**Sytl4, Synaptotagmin-like protein 4 in Rattus norvegicus**

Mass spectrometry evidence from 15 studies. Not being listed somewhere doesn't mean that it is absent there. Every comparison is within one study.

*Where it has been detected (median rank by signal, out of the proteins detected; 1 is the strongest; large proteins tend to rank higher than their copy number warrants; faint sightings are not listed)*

• INS-1E cells  #61 of 6300 (2 studies, 46 to 76)
• INS-1 cells  #180 of 5000 (1 study)
• neurointermediate lobe of pituitary  #610 of 7400 (2 studies, 370 to 850)
• cultured neuronal cells  #1000 of 6300 (1 study)
• INS-1 832/13 cells  #990 of 3200 (1 study)
• blood  #750 of 1400 (1 study)
• PC12 cells  #1300 of 3600 (3 studies, 620 to 2500)
• submandibular gland  #2600 of 4700 (1 study)

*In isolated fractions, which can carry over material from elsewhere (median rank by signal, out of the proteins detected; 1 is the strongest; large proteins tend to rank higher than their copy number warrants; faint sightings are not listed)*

• INS-1E cells, membranes  #11 of 9300 (1 study)
• INS-1E cells, nucleus  #29 of 9300 (1 study)
• INS-1E cells, cytoplasm  #570 of 6800 (1 study)

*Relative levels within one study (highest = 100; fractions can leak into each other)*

• fractions of INS-1E cells: nucleus 100, membranes 89, whole 38, cytoplasm 5

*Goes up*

• VAMP7 knockout vs wild type — secreted proteins in the culture medium of rat PC12 cells — 9-fold (n=3)

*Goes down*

• thapsigargin 200 nM (24 h) vs untreated — rat INS-1E insulinoma cells — 1.3-fold (n=2)
• ATG5 knockout vs wild type — rat PC12 cells (total cell lysate) — quantified only in Wild type (n=3)

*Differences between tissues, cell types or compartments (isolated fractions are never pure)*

• synaptic vesicle fraction vs synaptosome fraction — Rattus norvegicus brain — 6.2-fold higher (n=3)
• cytoplasm vs total lysate — Rattus norvegicus INS-1E cells — 9.4-fold lower (n=3)
• membrane fraction vs total lysate — Rattus norvegicus INS-1E cells — 1.8-fold higher (n=3)
• nucleus vs total lysate — Rattus norvegicus INS-1E cells — 2.5-fold higher (n=3)